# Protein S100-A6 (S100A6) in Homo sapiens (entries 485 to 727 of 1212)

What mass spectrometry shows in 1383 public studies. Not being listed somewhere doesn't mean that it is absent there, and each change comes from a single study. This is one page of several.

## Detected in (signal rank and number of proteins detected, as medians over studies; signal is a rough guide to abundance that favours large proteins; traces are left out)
• monocyte-derived mature dendritic cells	no. 550 of 3900 (1 study)
• THP-1 cells (Homo sapiens with Mycobacterium marinum)	no. 490 of 3100 (1 study)
• stool	no. 170 of 370 (1 study)
• coronary artery endothelial cells	no. 610 of 4700 (3 studies, 11 to 860)
• OCI-AML2 cells	no. 650 of 5200 (2 studies, 600 to 700)
• AML cells	no. 690 of 6000 (3 studies, 120 to 1600)
• intervertebral disc	no. 330 of 1400 (1 study)
• DAOY cells	no. 700 of 5900 (2 studies, 120 to 1300)
• medulla-derived Silk-Ovarioids	no. 220 of 580 (1 study)
• lens capsule	no. 240 of 680 (2 studies, 200 to 270)
• SU.86.86 cells	no. 820 of 7900 (1 study)
• right atrium	no. 670 of 5200 (2 studies, 360 to 980)
• peripheral blood leukemia cells	no. 700 of 5600 (3 studies, 680 to 920)
• pancreas	no. 630 of 4500 (5 studies, 15 to 760)
• HFFF-TERT fibroblasts (Homo sapiens with human cytomegalovirus)	no. 710 of 5800 (1 study)
• PL-21 cells	no. 710 of 5700 (1 study)
• glomerulus	no. 380 of 1600 (6 studies, 28 to 600)
• hair shaft	no. 200 of 440 (2 studies, 120 to 270)
• bone marrow plasma cells	no. 660 of 4900 (2 studies, 600 to 710)
• intervertebral disc (Homo sapiens with Mycobacterium tuberculosis)	no. 350 of 1400 (1 study)
• 22Rv1 cells	no. 660 of 5000 (4 studies, 300 to 2800)
• BT40 cells	no. 640 of 4600 (1 study)
• small intestine epithelium	no. 280 of 890 (1 study)
• WI-38 cells	no. 480 of 2500 (1 study)
• valve interstitial cells	no. 830 of 7600 (1 study)
• T24 cells	no. 630 of 4400 (4 studies, 200 to 1300)
• ovarian clear cell carcinoma cells	no. 760 of 6100 (1 study)
• HSC-6 cells	no. 550 of 3200 (1 study)
• SNU-387 cells	no. 770 of 6300 (2 studies, 4 to 1500)
• THP-1 macrophages (Homo sapiens with Vaccinia virus)	no. 830 of 7200 (1 study)
• Tig120 fibroblasts	no. 580 of 3500 (1 study)
• peripheral blood AML blasts	no. 730 of 5500 (1 study)
• HCC38 cells	no. 310 of 960 (1 study)
• BE(2)-C cells	no. 860 of 7400 (1 study)
• esophagus	no. 580 of 3400 (5 studies, 100 to 990)
• ACHN cells	no. 590 of 3400 (1 study)
• SQ20B cells	no. 570 of 3200 (1 study)
• Caki-1 cells	no. 470 of 2200 (3 studies, 31 to 570)
• dorsolateral prefrontal cortex	no. 550 of 2800 (1 study)
• CaOV3 cells	no. 740 of 5000 (1 study)
• iPSC-derived midbrain dopaminergic neurons	no. 850 of 6800 (2 studies, 400 to 1300)
• soleus muscle	no. 710 of 4700 (2 studies, 370 to 1000)
• CD4+CCR6+ T cells	no. 740 of 5000 (1 study)
• MM6 cells	no. 800 of 5900 (1 study)
• pancreatic tumor epithelium	no. 590 of 3200 (1 study)
• HaCaT cells (Homo sapiens with Human alphaherpesvirus 1)	no. 820 of 5800 (1 study)
• peripheral blood mononuclear cells	no. 830 of 5900 (5 studies, 40 to 2000)
• SK-N-BE(2) cells (Homo sapiens with Human alphaherpesvirus 3)	no. 800 of 5600 (1 study)
• OCI cells	no. 580 of 2900 (1 study)
• jejunal mucosa	no. 870 of 6400 (1 study)
• dental plaque (microbial community with Homo sapiens)	no. 540 of 2500 (1 study)
• low-density neutrophils	no. 620 of 3200 (1 study)
• dermal microvascular endothelial cells	no. 890 of 6700 (2 studies, 30 to 1800)
• aqueous humor	no. 310 of 780 (5 studies, 250 to 380)
• 1BR3-hTERT cells	no. 940 of 7400 (1 study)
• MCF-7 cells	no. 760 of 4800 (20 studies, middle half 370 to 1400)
• SiHa cells	no. 420 of 1400 (1 study)
• NBL-S cells	no. 700 of 3900 (1 study)
• skeletal muscle myotubes	no. 660 of 3400 (2 studies, 150 to 1200)
• iPSC-derived macrophages	no. 820 of 5300 (3 studies, 27 to 1900)
• blood platelets	no. 580 of 2600 (4 studies, 180 to 1200)
• brain	no. 810 of 5100 (3 studies, 420 to 1300)
• endothelial cells	no. 590 of 2700 (2 studies, 100 to 1100)
• iPSC-derived microglia	no. 800 of 4800 (4 studies, 150 to 2900)
• mitral valve	no. 500 of 1900 (2 studies, 210 to 790)
• prostate cancer cells	no. 780 of 4500 (2 studies, 510 to 1000)
• hTERT-BJ-5ta fibroblasts	no. 560 of 2300 (1 study)
• ML-2 cells	no. 890 of 5800 (1 study)
• osteoblasts	no. 980 of 7100 (1 study)
• HMy2.C1R cells	no. 1000 of 7700 (1 study)
• meninges	no. 620 of 2800 (2 studies, 64 to 1200)
• cancer-associated fibroblasts	no. 960 of 6700 (2 studies, 280 to 1600)
• tumor	no. 940 of 6200 (1 study)
• cartilage	no. 300 of 620 (1 study)
• amniotic fluid cells	no. 510 of 1800 (3 studies, 12 to 1100)
• paraganglioma	no. 710 of 3500 (1 study)
• AMO-1 cells	no. 880 of 5300 (1 study)
• A549 cells (Homo sapiens with Human adenovirus C serotype 5)	no. 920 of 5600 (1 study)
• frontal cortex	no. 730 of 3500 (4 studies, 330 to 1600)
• kidney tubulointerstitium	no. 1000 of 6800 (1 study)
• OCI-AML5 cells	no. 950 of 5900 (1 study)
• ABC-1 cells	no. 720 of 3300 (1 study)
• occipital artery	no. 810 of 4200 (1 study)
• cerebral cortex	no. 930 of 5500 (3 studies, 240 to 1400)
• thoracic aorta	no. 1000 of 6800 (1 study)
• carotid artery	no. 440 of 1200 (2 studies, 68 to 810)
• intracellular in epithelial cells (Pseudomonas aeruginosa with Homo sapiens)	no. 820 of 4200 (1 study)
• RH36 cells	no. 830 of 4300 (1 study)
• Huh1 cells	no. 970 of 5900 (2 studies, 39 to 1900)
• HBEC3-KT cells	no. 870 of 4600 (1 study)
• blood plasma	no. 380 of 880 (4 studies, 250 to 480)
• WM-266-4 cells	no. 640 of 2500 (1 study)
• Caco-2 cells	no. 900 of 4900 (6 studies, 300 to 2200)
• liver microtissues	no. 470 of 1300 (1 study)
• B cells	no. 690 of 2900 (3 studies, 500 to 1800)
• SW480 and SW620 cells	no. 800 of 3700 (1 study)
• HMC3 cells	no. 1200 of 8100 (2 studies, 530 to 1800)
• blood serum	no. 300 of 510 (2 studies, 260 to 340)
• meningioma	no. 480 of 1300 (2 studies, 310 to 660)
• wound fluid	no. 370 of 750 (1 study)
• MV4-11 cells	no. 1100 of 6300 (6 studies, 450 to 2700)
• CD34+ hematopoietic stem/progenitor cells	no. 1200 of 7000 (1 study)
• cultured breast cell line	no. 1200 of 6900 (1 study)
• bile	no. 630 of 2000 (2 studies, 450 to 810)
• platelets	no. 810 of 3300 (6 studies, 330 to 1300)
• umbilical artery	no. 320 of 500 (1 study)
• internal thoracic artery endothelial cells	no. 780 of 3000 (1 study)
• skeletal muscle	no. 670 of 2200 (13 studies, middle half 450 to 890)
• NCI-H838 cells	no. 820 of 3100 (1 study)
• middle temporal gyrus	no. 840 of 3200 (1 study)
• tubulointerstitium	no. 530 of 1300 (1 study)
• occipital cortex	no. 910 of 3800 (1 study)
• vertebral bone marrow	no. 410 of 760 (1 study)
• hepatocyte-like cells	no. 850 of 3300 (1 study)
• induced hepatocytes	no. 1100 of 5900 (1 study)
• feces	no. 370 of 610 (1 study)
• neural retina	no. 430 of 810 (1 study)
• HepG2 cells	no. 1300 of 7400 (12 studies, middle half 540 to 1800)
• SCC-25 cells	no. 860 of 3300 (1 study)
• BT-474 cells	no. 1200 of 5800 (4 studies, 82 to 3700)
• U2OS cells	no. 1200 of 6600 (11 studies, middle half 360 to 2700)
• podocytes	no. 790 of 2700 (2 studies, 250 to 1300)
• astrocytes (Homo sapiens with Severe acute respiratory syndrome coronavirus 2)	no. 1100 of 5600 (1 study)
• VL-17A cells	no. 1200 of 6100 (1 study)
• HCCLM3 cells	no. 1200 of 5800 (1 study)
• naive B cells	no. 880 of 3300 (2 studies, 660 to 1100)
• CD34+ bone marrow cells	no. 1000 of 4100 (1 study)
• GP2d cells	no. 1200 of 6200 (1 study)
• RPMI 8226 cells	no. 890 of 3200 (2 studies, 360 to 1400)
• MDA-MB-468 cells	no. 1200 of 5600 (5 studies, 150 to 1700)
• type 1 skeletal muscle fibers	no. 690 of 1900 (1 study)
• cytotrophoblast progenitor cells	no. 860 of 2900 (1 study)
• JSQ-3 cells	no. 920 of 3300 (1 study)
• vestibular schwannoma	no. 370 of 530 (1 study)
• uterosacral ligament	no. 480 of 870 (1 study)
• RT-112 cells	no. 820 of 2600 (2 studies, 330 to 1300)
• breast lobules	no. 480 of 900 (1 study)
• cerebellum	no. 1000 of 3700 (5 studies, 170 to 1700)
• cultured adipocytes	no. 1300 of 6000 (1 study)
• temporal lobe	no. 1000 of 3800 (1 study)
• Hs 578T cells	no. 1200 of 5600 (2 studies, 380 to 2100)
• PC-3 and PC-3M cells	no. 840 of 2600 (1 study)
• liver	no. 1200 of 4800 (17 studies, middle half 680 to 1800)
• SNU-423 cells	no. 1400 of 6600 (1 study)
• medulloblastoma tumor	no. 1500 of 8300 (1 study)
• NCI-H23 cells	no. 1300 of 5400 (2 studies, 7 to 2500)
• PLB-985 cells	no. 1300 of 5900 (1 study)
• imBMEP-A cells	no. 1000 of 3500 (1 study)
• MO3.13 cells	no. 770 of 2000 (1 study)
• breast cell lines	no. 840 of 2300 (1 study)
• pancreatic duct-like organoids	no. 1200 of 5200 (2 studies, 300 to 2200)
• heart left ventricle	no. 1100 of 4300 (4 studies, 870 to 2900)
• skin tumor	no. 1400 of 6500 (1 study)
• SEM cells	no. 1600 of 8100 (1 study)
• temporal artery	no. 1100 of 4200 (1 study)
• sensorimotor cortex	no. 1000 of 3200 (1 study)
• medulloblastoma	no. 1600 of 7700 (2 studies, 1500 to 1600)
• midbrain organoids	no. 1400 of 6300 (1 study)
• ERα-CALUX cells	no. 1200 of 4700 (1 study)
• cerebrospinal fluid	no. 560 of 1000 (10 studies, middle half 270 to 720)
• KYSE-270 cells	no. 1600 of 8300 (1 study)
• TIG-3 cells	no. 1500 of 6700 (1 study)
• parietal cortex	no. 1100 of 3700 (1 study)
• N/TERT-1 keratinocytes	no. 1500 of 6900 (1 study)
• OV231 cells	no. 1600 of 7200 (1 study)
• stool microbiome (microbial community with Homo sapiens)	no. 500 of 720 (1 study)
• LOUCY cells	no. 1100 of 3600 (1 study)
• ECRF24 cells	no. 1100 of 3300 (1 study)
• mammary xenograft tumor (Homo sapiens with Mus musculus)	no. 1700 of 8100 (1 study)
• myospheres	no. 940 of 2500 (1 study)
• MDA-MB-231-LM2 cells	no. 1400 of 5600 (1 study)
• iPSC-derived astrocytes	no. 1600 of 6800 (4 studies, 690 to 2900)
• UM-UC-3 cells	no. 1400 of 5200 (1 study)
• OCI-AML3 cells	no. 1300 of 4300 (3 studies, 300 to 2000)
• cerebellar cortex	no. 760 of 1500 (1 study)
• cervical squamous cell carcinoma cells	no. 1600 of 6300 (1 study)
• SK-N-SH cells (Homo sapiens with Severe acute respiratory syndrome coronavirus 2)	no. 1300 of 4600 (1 study)
• Huh7 cells (Homo sapiens with Severe acute respiratory syndrome coronavirus 2)	no. 1300 of 4200 (1 study)
• NB4 cells	no. 1600 of 6000 (1 study)
• adrenal gland	no. 1400 of 4900 (2 studies, 180 to 2700)
• coronary artery	no. 600 of 880 (1 study)
• mammary epithelial and breast cancer cell lines	no. 1300 of 4300 (1 study)
• H226 cells	no. 1100 of 3100 (1 study)
• urothelial tumor cells	no. 1200 of 3700 (1 study)
• craniopharyngioma	no. 1200 of 3600 (1 study)
• NCI-H292 cells	no. 940 of 2000 (1 study)
• astrocytes (Homo sapiens with Human immunodeficiency virus 1 with Severe acute respiratory syndrome coronavirus 2)	no. 1600 of 5600 (1 study)
• 451Lu cells	no. 1400 of 4000 (1 study)
• meibomian gland carcinoma cells	no. 1300 of 3800 (1 study)
• SH-SY5Y cells	no. 1900 of 7500 (12 studies, middle half 830 to 2700)
• OECM-1 cells	no. 1800 of 6700 (1 study)
• HK-2 cells (Homo sapiens with Severe acute respiratory syndrome coronavirus 2)	no. 1500 of 4300 (1 study)
• hippocampus	no. 1200 of 3000 (2 studies, 1200 to 1300)
• cerebral organoids	no. 1700 of 5700 (4 studies, 840 to 2100)
• Caco-2 cells (Homo sapiens with Severe acute respiratory syndrome coronavirus 2)	no. 1600 of 5100 (4 studies, 1100 to 2300)
• hepatocyte spheroids	no. 1300 of 3200 (3 studies, 340 to 1900)
• CHP-212 cells	no. 1000 of 1900 (1 study)
• ReN-derived astrocytes	no. 1100 of 2300 (1 study)
• adrenal medulla	no. 1200 of 2400 (1 study)
• urothelial tumoroids	no. 1500 of 3800 (1 study)
• thymus	no. 1300 of 3100 (1 study)
• H4 cells	no. 1700 of 5100 (1 study)
• NCI-H1568 cells	no. 2100 of 7200 (1 study)
• glioblastoma primary cells	no. 1400 of 3200 (1 study)
• OVCAR-8 cells	no. 2000 of 6300 (2 studies, 160 to 3800)
• EOL-1 cells	no. 1900 of 5900 (1 study)
• MKN45 cells	no. 1200 of 2400 (1 study)
• AC16 cells (Homo sapiens with Severe acute respiratory syndrome coronavirus 2)	no. 1700 of 4400 (1 study)
• adipocytes	no. 1400 of 3000 (1 study)
• kidney organoids	no. 1500 of 3500 (1 study)
• induced neurons	no. 2100 of 6500 (2 studies, 1900 to 2300)
• NCM460 cells	no. 940 of 1300 (1 study)
• MKN cells	no. 1200 of 2200 (1 study)
• KM12L4a cells	no. 1900 of 5600 (1 study)
• premotor cortex	no. 1600 of 3700 (1 study)
• NUGC-4 cells	no. 1300 of 2300 (1 study)
• GSC456 glioblastoma stem cells	no. 2200 of 7000 (1 study)
• OVSAHO cells	no. 1900 of 5000 (1 study)
• olfactory mucosa	no. 1500 of 3300 (1 study)
• LX-2 cells	no. 2300 of 7300 (2 studies, 35 to 4700)
• cortical organoids	no. 1900 of 4900 (1 study)
• BT-20 cells	no. 2200 of 6000 (2 studies, 520 to 3800)
• colon cancer cells	no. 2200 of 6100 (1 study)
• JeKo-1 cells	no. 2100 of 5500 (1 study)
• HAP1 cells	no. 2400 of 7000 (5 studies, 1800 to 3300)
• prefrontal cortex	no. 2600 of 8500 (1 study)
• Ewing sarcoma cells	no. 2400 of 7300 (1 study)
• sperm	no. 2100 of 5000 (3 studies, 1000 to 2900)
• iPSC-derived cardiac cells	no. 2400 of 6800 (1 study)
• pancreatic tumor stroma	no. 1300 of 1900 (1 study)
• LP-1 cells	no. 2700 of 8100 (1 study)
• BT-549 cells	no. 2100 of 4800 (3 studies, 20 to 2700)
• SK-MEL-239 cells	no. 2100 of 4700 (1 study)
• trophectoderm-like cells	no. 2800 of 8600 (1 study)
• Mast97 cells	no. 2900 of 8700 (1 study)
• JHOC-5 cells	no. 2200 of 5100 (1 study)
• Hep3B2.1-7 cells	no. 2500 of 6600 (1 study)
• AML blasts	no. 2400 of 5800 (2 studies, 670 to 4100)
• K029A cells	no. 2500 of 6300 (1 study)
• MCF7 and T47D cells	no. 2800 of 7400 (1 study)
• NUGC cells	no. 1600 of 2200 (1 study)
• testis	no. 2100 of 3900 (2 studies, 1300 to 2900)
• brainstem	no. 2200 of 4000 (1 study)